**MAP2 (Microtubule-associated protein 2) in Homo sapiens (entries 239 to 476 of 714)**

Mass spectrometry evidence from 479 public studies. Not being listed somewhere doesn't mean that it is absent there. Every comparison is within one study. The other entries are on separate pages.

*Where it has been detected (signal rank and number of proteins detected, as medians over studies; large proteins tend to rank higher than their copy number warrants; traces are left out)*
blood platelets [rank 2800 of 4100 (1 study)]
melanoma [rank 3800 of 7400 (2 studies, 2600 to 5000)]
brain endothelial cells [rank 4100 of 8500 (1 study)]
endothelial cells [rank 2900 of 4300 (1 study)]
MM.1S cells [rank 3900 of 7600 (2 studies, 3000 to 4800)]
cardiac endothelial cells [rank 4100 of 8400 (1 study)]
lung endothelial cells [rank 4100 of 8500 (1 study)]
metastatic pancreatic ductal adenocarcinoma tumor [rank 3800 of 7000 (1 study)]
lung tumor [rank 3700 of 6800 (2 studies, 2900 to 4600)]
JHOC-5 cells [rank 3800 of 6900 (2 studies, 3200 to 4300)]
Huh7 cells [rank 4500 of 9800 (3 studies, 2300 to 6700)]
nasal epithelium ALI culture [rank 3000 of 4300 (1 study)]
nasal epithelium ALI culture (Homo sapiens with Severe acute respiratory syndrome coronavirus 2) [rank 3000 of 4300 (1 study)]
HEK293 cells [rank 4200 of 8200 (8 studies, middle half 3600 to 5800)]
brain microvascular endothelial cells [rank 3400 of 5300 (3 studies, 2900 to 4300)]
U2OS cells [rank 4100 of 7600 (7 studies, 2200 to 5800)]
NT2-D1 cells [rank 3300 of 5000 (1 study)]
umbilical vein endothelial cells [rank 3700 of 6200 (2 studies, 3600 to 3800)]
breast tumor [rank 3900 of 6700 (1 study)]
left ventricle [rank 3900 of 6700 (2 studies)]
MFM223 and MDA-MB-231 cells [rank 4000 of 6900 (1 study)]
A2780 cells [rank 3800 of 6100 (2 studies, 3100 to 4400)]
skin organoid epidermis [rank 4100 of 7100 (1 study)]
tumor pericytes [rank 3600 of 5600 (1 study)]
liver endothelial cells [rank 4500 of 8400 (1 study)]
1BR3-hTERT cells [rank 4200 of 7400 (1 study)]
mesangial cells [rank 4100 of 6800 (1 study)]
PC-3 cells [rank 4100 of 6600 (4 studies, 1500 to 5600)]
esophagus [rank 3900 of 6000 (1 study)]
kidney endothelial cells [rank 4600 of 8500 (1 study)]
colon cancer cells [rank 3900 of 6100 (1 study)]
breast [rank 3800 of 5900 (1 study)]
heart left ventricle [rank 3700 of 5500 (3 studies, 740 to 3800)]
MRC-5 cells [rank 3900 of 5900 (1 study)]
DKFZ-BT66 cells [rank 3800 of 5700 (1 study)]
Ewing sarcoma xenograft tumors (Homo sapiens with Mus musculus) [rank 3800 of 5600 (1 study)]
MCF7 and T47D cells [rank 4400 of 7400 (1 study)]
SCaBER cells [rank 3800 of 5400 (1 study)]
bone marrow plasma cells [rank 4000 of 5900 (1 study)]
MRC-5 cells (Homo sapiens with Simian adenovirus Y25 with Severe acute respiratory syndrome coronavirus 2) [rank 4000 of 5900 (1 study)]
A375 cells [rank 4900 of 9000 (1 study)]
NCI-H1568 cells [rank 4400 of 7200 (1 study)]
kidney tubulointerstitium [rank 4300 of 6800 (1 study)]
prostate cancer organoids [rank 4500 of 7100 (1 study)]
HaCaT cells [rank 5100 of 9000 (2 studies, 4600 to 5600)]
MCF7 cells [rank 4400 of 6700 (6 studies, 800 to 5300)]
pancreatic cancer cells [rank 4300 of 6300 (1 study)]
iPSC-derived retinal pigment epithelium [rank 4700 of 7600 (1 study)]
dermal fibroblasts [rank 4400 of 6400 (3 studies, 3900 to 5900)]
head and neck squamous cell carcinoma tumor [rank 5300 of 9200 (1 study)]
T-ALL cells [rank 4800 of 7500 (1 study)]
LNCaP AI cells [rank 4700 of 6700 (1 study)]
NCI-H929 cells [rank 5500 of 8500 (1 study)]
SW480 cells [rank 5400 of 7900 (1 study)]
HAP1 cells [rank 5700 of 8500 (3 studies, 2300 to 6500)]

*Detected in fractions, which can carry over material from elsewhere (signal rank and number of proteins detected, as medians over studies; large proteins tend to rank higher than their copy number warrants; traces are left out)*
hippocampus, lysis buffer extract [rank 3 of 4300 (1 study)]
hippocampus, extracellular vesicles [rank 2 of 870 (1 study)]
caudate nucleus, extracellular vesicles [rank 2 of 840 (1 study)]
prefrontal cortex, extracellular vesicles [rank 3 of 820 (1 study)]
hippocampus, RIPA buffer extract [rank 10 of 4200 (1 study)]
substantia nigra pars compacta, neuromelanin granules [rank 7 of 1200 (1 study)]
cerebral cortex, synaptoneurosomes [rank 35 of 5400 (1 study)]
angular gyrus, sarkosyl-insoluble fraction [rank 53 of 7500 (1 study)]
fetal cortex cerebroids, soluble ECM fraction [rank 33 of 2800 (1 study)]
retina, lysis buffer extract [rank 43 of 4400 (1 study)]
retina, RIPA buffer extract [rank 56 of 4600 (1 study)]
brain, total lysate [rank 31 of 1100 (1 study)]
iPSC-derived motor neurons, synaptosomes [rank 68 of 3300 (1 study)]
brain, sarkosyl-insoluble fraction [rank 68 of 2500 (1 study)]
frontal cortex, aggregate-depleted supernatant [rank 59 of 1500 (1 study)]
fetal cortex cerebroids, cellular CHAPS-soluble fraction [rank 86 of 2700 (1 study)]
white matter, extracellular vesicles [rank 100 of 3500 (1 study)]
cerebral cortex, insoluble fraction [rank 59 of 1200 (1 study)]
frontal cortex, high-speed pellet [rank 65 of 1100 (1 study)]
frontal cortex, sarkosyl-insoluble fraction [rank 92 of 1400 (2 studies, 4 to 180)]
frontal cortex, extracellular matrix [rank 76 of 900 (1 study)]
spinal cord, synaptoneurosomes [rank 200 of 5500 (1 study)]
cerebral cortex, synaptosomes [rank 90 of 840 (1 study)]
angular gyrus, Sarkosyl-soluble fraction [rank 200 of 4000 (1 study)]
parietal cortex, extracellular matrix [rank 79 of 590 (1 study)]
cerebral cortex, microvessels [rank 340 of 6100 (1 study)]
subventricular zone, extracellular matrix [rank 120 of 700 (1 study)]
Brodmann area 39 cortex, sarkosyl-insoluble fraction [rank 170 of 1200 (1 study)]
prefrontal cortex, extracellular matrix [rank 100 of 350 (1 study)]
fetal cortex cerebroids, insoluble extracellular matrix fraction [rank 290 of 2500 (1 study)]
hippocampus, extracellular matrix [rank 130 of 500 (1 study)]
middle frontal gyrus, membranes [rank 270 of 1700 (1 study)]
substantia nigra, neuromelanin granules [rank 290 of 1800 (1 study)]
iPSC-derived astrocytes, culture medium [rank 530 of 3100 (1 study)]
C-33 A cells, cytoplasm [rank 480 of 2300 (1 study)]
HBEC34-KT cells, culture medium [rank 720 of 5000 (1 study)]
brain microvessels, microvessels [rank 430 of 1600 (1 study)]
neuroblastoma xenograft, plasma membrane [rank 790 of 4400 (1 study)]
iPSC-derived cortical neurons, insoluble fraction [rank 860 of 3200 (1 study)]

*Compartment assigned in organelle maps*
nucleus (UniProt gives cytoplasm and cytoskeleton) [U2OS cells, Flp-In 293 cells, CFBE41o- cells]

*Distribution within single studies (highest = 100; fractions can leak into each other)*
prostate cancer cell lines 100, esophagus cancer cell lines 72, autonomic ganglia cancer cell lines 69, central nervous system cancer cell lines 63, down to stomach cancer cell lines 12
BT-549 cells 100, MCF7 cells 96, HCC70 cells 84, HCC1187 cells 58, down to HCC1937 cells 37
HCC1143 cells 100, HCC38 cells 72, T47D cells 69, MCF7 cells 63, down to SUM149PT cells 31
HCC1599 cells 100, BT-549 cells 27, SUM185PE cells 23, MDA-MB-468 cells 22, down to HCC2157 cells 14
cortical neurons 100, neural progenitor cells 2, induced pluripotent stem cells 1
hepatic stellate cells 100, liver sinusoidal endothelial cells 77, Kupffer cells 3
embryoid bodies 100, foreskin fibroblasts 21, induced pluripotent stem cells 15
embryoid bodies 100, embryonic stem cells 39, foreskin fibroblasts 35
Kasumi-9 cells 100, COG-LL-402h cells 84, LC4-1 cells 82, Kasumi-2 cells 60, down to MHH-CALL-4 cells 8
TT cells 100, COR-L24 cells 73, SU.86.86 cells 1
SK-N-AS cells 100, CAL-33 cells 31, HEK293T cells 23, Jurkat cells 17
RPE1 cells 100, U2OS cells 25, HCT116 cells 11, HEK293T cells 6
HuH-1 cells 100, SNU-387 cells 22, HLF cells 15, Hep3B cells 6, down to HuH-6 cells 1
NCI-H2030 cells 100
Panc 10.05 cells 100, SW1990 cells 76, PANC-1 cells 67, MIA PaCa-2 cells 18, down to AsPC-1 cells 2
HuH-1 cells 100, SNU-387 cells 22, HLF cells 15, Hep3B cells 6, down to Huh-6 cells 1
JHOC-5 cells 100, KURAMOCHI cells 83, CaOV3 cells 70, A2780 cells 43, down to OVSAHO cells 27

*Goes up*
gefitinib (48 h) vs untreated, both with control siRNA [human A431 epidermoid carcinoma cells]: 1.8x (n=3)
gefitinib (48 h) vs untreated, both with BCL6 siRNA [human A431 epidermoid carcinoma cells]: 1.3x (n=3)
dexamethasone (1 µM, 48 h) vs untreated [human A549 lung adenocarcinoma cells]: 4.7x (n=4)
IFN-beta deltaS13 10x vs mock [human A549 lung epithelial cells carrying an ISG15-promoter Renilla reporter (AIR cells)]: 3.9x (n=3)
doxycycline-induced EWSR1-FLI1 knockdown vs untreated [human A673 Ewing sarcoma cells with doxycycline-inducible EWSR1-FLI1 shRNA]: 1.5x (n=3)
osteogenic induction for 14 days vs growth medium (day 0), mock control cells [human ASC/TERT1 adipose-derived mesenchymal stem cells carrying an empty vector]: 1.6x (n=3)
SARS-CoV infection vs mock, both vehicle-treated [primary normal human bronchial epithelial cells (NHBE) grown in culture]: 1.5x (n=6)
day 70 vs day 0 of differentiation [human cerebral organoids derived from stem cells]: 2.7x (n=4)
day 120 vs day 0 of differentiation [human cerebral organoids derived from stem cells]: 2.6x (n=4)
doxycycline-induced EWSR1-FLI1 knockdown vs untreated [human CHLA-10 Ewing sarcoma cells with doxycycline-inducible EWSR1-FLI1 shRNA]: 1.7x (n=3)
PCM554 vs control [human colon cancer epithelial cells in culture]: 1.6x (n=3)
osteogenic medium vs normal medium, day 14 [primary human coronary artery smooth muscle cells]: 3.3x (n=3)
neurons vs neural progenitor cells [cortical neurons differentiated from human induced pluripotent stem cells vs neural progenitor cells differentiated from human induced pluripotent stem cells]: 42x (n=6)
cortical organoids (IDMA medium) vs undifferentiated iPSCs [10-week cortical organoids differentiated from human induced pluripotent stem cells vs human induced pluripotent stem cells (UCLiOO017-A-1 line)]: 180x (n=3)
cortical organoids (BrainPhys medium) vs undifferentiated iPSCs [10-week cortical organoids differentiated from human induced pluripotent stem cells vs human induced pluripotent stem cells (UCLiOO017-A-1 line)]: 62x (n=3)
covalent PIN1 inhibitor CL41 vs DMSO [cultured human cells]: 3.2x (n=2)
covalent PIN1 inhibitor CL71 vs DMSO [cultured human cells]: 3.1x (n=2)
covalent PIN1 inhibitor CL74 vs DMSO [cultured human cells]: 2.3x (n=2)
14 days of differentiation (PBS) vs undifferentiated [human neural stem cells differentiated in culture for 14 days vs human neural stem cells in culture]: 5.7x (n=3)
30 days of differentiation vs undifferentiated stem cells [human neocortex-derived neuroepithelial stem cell cultures]: 3x (n=3)
60 days of differentiation vs undifferentiated stem cells [human neocortex-derived neuroepithelial stem cell cultures]: 2.7x (n=3)
90 days of differentiation vs undifferentiated stem cells [human neocortex-derived neuroepithelial stem cell cultures]: 2.9x (n=3)
120 days of differentiation vs undifferentiated stem cells [human neocortex-derived neuroepithelial stem cell cultures]: 3x (n=2)
embryoid bodies vs iPSCs [embryoid bodies differentiated from human hi12 iPSCs vs human hi12 induced pluripotent stem cells]: 6.1x (n=3)
embryoid body differentiation vs undifferentiated stem cells [embryoid bodies differentiated from human H9 embryonic stem cells vs human H9 embryonic stem cells]: 2.5x (n=3)
doxycycline-induced EWSR1-FLI1 knockdown vs untreated [human EW-22 Ewing sarcoma cells with doxycycline-inducible EWSR1-FLI1 shRNA]: 1.7x (n=3)
5 µM FRB44 vs untreated [patient-derived GNS166 glioma stem cells cultured as adherent neural stem cell cultures]: 5.2x (n=4)
5 µM FRB56 vs untreated [patient-derived GNS166 glioma stem cells cultured as adherent neural stem cell cultures]: 5.4x (n=4)
IL-1β vs vehicle control [human HaCaT keratinocyte cell pellets]: 2x (n=5)
MRPS27 knockout vs wild type [human HEK293 cells]: 2.5x (n=4)
MRPS31 knockout vs wild type [human HEK293 cells]: 2.5x (n=4)
ATP5F1B knockout vs wild type [human HEK293 cells]: quantified only in ATP5F1B KO (n=3)
SDHA knockout vs control [human HEK293 cells]: quantified only in SDHA KO (n=3)
doxycycline-induced SPG7 E409Q vs uninduced (DMSO) [human HEK cells with inducible His-tagged SPG7]: 1.5x (n=5)
MG132 vs DMSO in cysteine-free medium [human HEK293T cells]: quantified only in MG132 cys-free (n=4)
MLN4924 vs DMSO in cysteine-free medium [human HEK293T cells]: quantified only in MLN cys-free (n=4)
HNF4A DNA-binding domain deletion vs wild type, at day 9 [hepatic progenitor cells (day 9 of differentiation) derived from human embryonic stem cells]: quantified only in Day 9 DBD mutant (n=4)
HNF4A DNA-binding domain deletion vs wild type, at day 16 [immature hepatocytes (day 16 of differentiation) derived from human embryonic stem cells]: quantified only in Day 16 DBD mutant (n=4)
elesclomol with CuCl2 vs vehicle (DMSO) [human HT-1080 fibrosarcoma cells]: 2x (n=3)
RSL3 vs vehicle (DMSO) [human HT-1080 fibrosarcoma cells]: 1.5x (n=3)
PHD2 and GSTP1 double knockout vs control [human HT29 colorectal cancer cells]: 2.4x (n=3)
Ngn2-induced neurons (18 days) vs hiPSCs [human hiPSC-derived Ngn2-induced neurons vs human hiPSCs]: 18x (n=2)
differentiation time point 10 vs time point 1 [human iPSC-derived NGN2-induced glutamatergic neurons]: 7.9x (n=2)
day 1 vs day 0 of neuronal differentiation [H9 human embryonic stem cells differentiating into induced neurons by NGN2 induction]: 1.7x (n=2)
day 2 vs day 0 of neuronal differentiation [H9 human embryonic stem cells differentiating into induced neurons by NGN2 induction]: 1.9x (n=2)
day 4 vs day 0 of neuronal differentiation [H9 human embryonic stem cells differentiating into induced neurons by NGN2 induction]: 2.2x (n=2)
day 6 vs day 0 of neuronal differentiation [H9 human embryonic stem cells differentiating into induced neurons by NGN2 induction]: 4.1x (n=2); this study has 3 more such comparisons
9 days of differentiation vs undifferentiated iPSCs [human iPSC-derived NGN2-induced glial-free excitatory neurons (igNeurons) differentiated from iPSCs]: 33x (n=3)
day 40 neurons vs undifferentiated iPSCs [human iPSC-derived NGN2-induced glial-free excitatory neurons (igNeurons) differentiated from iPSCs]: 44x (n=3)
day 7 of neuronal induction vs undifferentiated iPSCs [human iPSC-derived cells carrying doxycycline-inducible NGN2, cultured feeder-free]: 26x (n=3)
day 14 of neuronal induction vs undifferentiated iPSCs [human iPSC-derived cells carrying doxycycline-inducible NGN2, cultured feeder-free]: 20x (n=3)
iPSC 201B7 vs parental dermal fibroblasts [human induced pluripotent stem cells 201B7 vs human dermal fibroblasts HDF1388 in culture]: 1.8x (n=3)
day 3 of neuronal differentiation vs undifferentiated iPSCs [human KOLF2.1J iPSCs differentiated into neurons in culture]: 1.9x (n=5)
day 7 of neuronal differentiation vs undifferentiated iPSCs [human KOLF2.1J iPSCs differentiated into neurons in culture]: 21x (n=5)
day 10 of neuronal differentiation vs undifferentiated iPSCs [human KOLF2.1J iPSCs differentiated into neurons in culture]: 40x (n=5)
day 14 of neuronal differentiation vs undifferentiated iPSCs [human KOLF2.1J iPSCs differentiated into neurons in culture]: 46x (n=5); this study has 2 more such comparisons
day 5 vs day 0 of doxycycline-induced NGN3 differentiation [human NGN3-inducible iPSC-derived neurons (NGN3m line) differentiated in culture]: quantified only in Day 5 (n=3)
day 5 vs day 3 of doxycycline-induced NGN3 differentiation [human NGN3-inducible iPSC-derived neurons (NGN3m line) differentiated in culture]: quantified only in Day 5 (n=3)
erdafitinib-resistant vs parental [human JMSU1 bladder cancer cells]: 1.7x (n=3)
chromophobe renal cell carcinoma tumour vs adjacent healthy kidney tissue [adjacent non-tumour kidney tissue from patients with chromophobe renal cell carcinoma]: 7.6x (n=10)
day 15 of differentiation vs day 0, wild type [human LUHMES cells differentiated towards neurons in culture]: quantified only in WT day 15 (n=3)
long-term estrogen deprivation vs parental regular medium [human MCF7 breast cancer cells]: 2.8x (n=3)
palbociclib (7 days) vs DMSO, in serum-containing medium [human MDA-MB-231 breast cancer cells]: 2.2x (n=2)
palbociclib (7 days) vs DMSO, serum-free medium for the last 24 h [human MDA-MB-231 breast cancer cells]: 2.1x (n=3)
TA shRNA knockdown vs wild type (10 days) [human MKL-1 Merkel cell carcinoma cells]: 1.7x (n=3)
pomalidomide (24 h) vs DMSO [human MM.1S multiple myeloma cells]: 1.3x (n=2)
PMA (96 h) vs untreated [human MO3.13 oligodendroglial cell line]: 2x (n=3)
differentiation time point 10 vs time point 1 [human iPSC-derived patterned motor neurons]: 13x (n=2)
ALKAL2 with lorlatinib vs ALKAL2 alone, 24 h [human NB1 neuroblastoma cells]: 1.4x (n=2)
ONECUT2 induction with doxycycline vs uninduced [human NCI-H510 small cell lung cancer cells with doxycycline-inducible ONECUT2]: 2.4x (n=4)
neural progenitor cells vs pluripotent stem cells [neural progenitor cells differentiated from human induced pluripotent stem cells vs human induced pluripotent stem cells]: 25x (n=6)
3D neurosphere culture vs 2D monolayer culture [iPSC-derived neural stem cells from human donors]: 2.1x (n=5)
day 21 neural stem cells vs day 0 iPSCs [3D neural stem cell spheroids derived from human SBAD2 iPSCs by neural induction vs human SBAD2 induced pluripotent stem cells]: 21x (n=5)
DOT1L inhibitor plus EZH2 inhibitor vs DMSO [human OCI-Ly18 diffuse large B cell lymphoma cells]: 2x (n=4)
DOT1L inhibitor vs DMSO [human OCI-Ly8 diffuse large B cell lymphoma cells]: 2.4x (n=4)
DOT1L inhibitor plus EZH2 inhibitor vs DMSO [human OCI-Ly8 diffuse large B cell lymphoma cells]: 4.2x (n=4)
RMC-7977 (24 h) vs DMSO [human PANC-1 pancreatic cancer cells]: 1.9x (n=3)
RMC-7977 (168 h) vs DMSO [human PANC-1 pancreatic cancer cells]: 5.3x (n=3)
500 nM brequinar (7 days) vs DMSO [human PaTu-8902 pancreatic cancer cells]: 1.3x (n=3)
day 3 vs day 0 of neuronal induction, 2D culture [human ReNcell neural stem cells differentiated into neurons]: 3.2x (n=2)
day 8 vs day 0 of neuronal induction, 2D culture [human ReNcell neural stem cells differentiated into neurons]: 3.9x (n=2)
day 18 vs day 0 of neuronal induction, 2D culture [human ReNcell neural stem cells differentiated into neurons]: 3.3x (n=2)
day 3 vs day 0 of neuronal induction, 3D culture [human ReNcell neural stem cells differentiated into neurons]: 1.7x (n=2)
day 8 vs day 0 of neuronal induction, 3D culture [human ReNcell neural stem cells differentiated into neurons]: 1.6x (n=2)
palbociclib alone (enlarged) vs palbociclib plus Torin1 for 6 days [human RPE1 cells arrested in G1 with palbociclib]: 1.7x (n=3)
differentiated vs undifferentiated, wild type [human SH-SY5Y neuroblastoma cells]: 3.1x (n=3)
retinoic acid in 3% FBS for 6 days vs undifferentiated [human SH-SY5Y neuroblastoma cells]: 1.6x (n=3)
differentiation for 10 days vs undifferentiated, wild type [human SH-SY5Y neuroblastoma cells]: 1.7x (n=3)
4 days vs 0 min of differentiation [human pluripotent stem cells differentiating into cerebral organoids]: 2x (n=4)
8 days vs 0 min of differentiation [human pluripotent stem cells differentiating into cerebral organoids]: 3x (n=4)
Sertoli cell only syndrome vs obstructive azoospermia with normal spermatogenesis [formalin-fixed paraffin-embedded testis biopsies from men with azoospermia]: 1.6x (n=9)
EL133 vs DMSO [human U2OS cells]: 1.6x (n=4)
Bardoxolone vs DMSO [human U2OS cells]: 1.5x (n=4)

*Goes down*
long-term zinc treatment vs untreated [human 22Rv1 prostate cancer cells]: 13x (n=3)
22Rv1 prostate cancer cells vs benign RWPE-1 cells, both in MEM [human 22Rv1 prostate cancer cells vs human RWPE-1 benign prostate epithelial cells]: 5.1x (n=3)
Alzheimer's disease vs age-matched controls [angular gyrus of human brain, sarkosyl-insoluble fraction]: 1.5x (n=44)
EBV infection (2 days) vs uninfected [primary B cells isolated from human peripheral blood and cultured]: 1.6x (n=3)
EBV infection (4 days) vs uninfected [primary B cells isolated from human peripheral blood and cultured]: 2.1x (n=3)
EBV infection (7 days) vs uninfected [primary B cells isolated from human peripheral blood and cultured]: 1.8x (n=3)
EBV infection (14 days) vs uninfected [primary B cells isolated from human peripheral blood and cultured]: 3x (n=3)
EBV infection (28 days) vs uninfected [primary B cells isolated from human peripheral blood and cultured]: 4.9x (n=3)
triple-negative breast tumor vs matched adjacent non-tumor tissue [surgically resected breast tissue from patients with triple-negative breast cancer]: 3.9x (n=9)
schizophrenia patient-derived vs healthy control-derived [cerebral organoids (35-40 days in vitro) differentiated from human induced pluripotent stem cells]: 1.8x (n=8)
rosiglitazone vs solvent control [adipocytes differentiated in culture from stromal vascular fraction cells of human subcutaneous adipose tissue]: 2.1x (n=7)
neoplastic parenchyma vs histologically healthy acinar parenchyma [microdissected parenchymal regions of pancreas from pancreatic ductal adenocarcinoma patients]: 6.8x (n=9)
indisulam (24 h) vs DMSO [human HCT116 cells]: 1.6x (n=6)
E326K GCase overexpression vs empty vector [human Flp-In T-REx HEK293 cells inducibly expressing V5-FLAG-tagged GCase or empty vector]: 1.4x (n=2)
PNPLA3-I148M vs wild-type PNPLA3, both treated with oleic acid for 16 h [human Hep3B hepatoma cells with endogenous PNPLA3 (HiBiT-tagged)]: 1.3x (n=8)
replicative senescent vs proliferative, both ATP-supplemented [NP-40-soluble fraction of human IMR90 lung fibroblasts]: quantified only in Proliferative ATP (n=4)
ATG12 knockout vs wild type [day-12 induced neurons derived from human H9 embryonic stem cells]: 1.3x (n=3)
FAM134A/B/C, TEX264 and CCPG1 quintuple knockout vs wild type [day-12 induced neurons derived from human H9 embryonic stem cells]: 1.3x (n=3)
aneurysm tissue without thrombus vs control aorta [infrarenal abdominal aorta tissue from human adults]: quantified only in Control aorta (n=5)
TNFα and IL-1β stimulation (14 days) vs unstimulated [small extracellular vesicles from the supernatant of human iPSC-derived astrocytes]: 1.9x (n=5)
HSV-1 (MOI 0.1, 5 days) vs mock infection [human iPSC-derived (KOLF2.1J) neurons differentiated for 21 days]: 3.9x (n=3)
HSV-1 (MOI 1, 5 days) vs mock infection [human iPSC-derived (KOLF2.1J) neurons differentiated for 21 days]: 4.2x (n=3)
day 4 of differentiation vs day 0 iPSCs [human Ff-I01 iPSCs differentiated into hepatocyte-like cells in 2D culture]: 7.7x (n=2)
day 7 of differentiation vs day 0 iPSCs [human Ff-I01 iPSCs differentiated into hepatocyte-like cells in 2D culture]: 11x (n=3)
day 9 of differentiation vs day 0 iPSCs [human Ff-I01 iPSCs differentiated into hepatocyte-like cells in 2D culture]: 7.8x (n=3)
day 11 of differentiation vs day 0 iPSCs [human Ff-I01 iPSCs differentiated into hepatocyte-like cells in 2D culture]: 7.5x (n=3); this study has 2 more such comparisons
LNCaP prostate cancer cells vs benign RWPE-1 cells, both in MEM [human LNCaP prostate cancer cells vs human RWPE-1 benign prostate epithelial cells]: 13x (n=3)
lung tumor vs normal tumor-adjacent tissue [lung tissue of non-small cell lung cancer patients]: 1.8x (n=25)
co-culture with neural progenitor cells vs spheroids alone [human MCF-7 breast cancer cells FACS-sorted from 3D spheroids]: 1.8x (n=4)
day 120 vs day 40 in hSYN1::dTomato+ neurons [hSYN1::dTomato-positive cells FACS-sorted from telencephalic organoids grown from human H9 dual reporter stem cells]: 1.7x (n=3)
PC3 prostate cancer cells vs benign RWPE-1 cells, both in MEM [human PC3 prostate cancer cells vs human RWPE-1 benign prostate epithelial cells]: 19x (n=3)
STAU1 knockdown vs control [human RD embryonal rhabdomyosarcoma cells]: 2.9x (n=3)
retinoic acid (7 days) vs vehicle [human SH-SY5Y neuroblastoma cells]: 1.6x (n=3)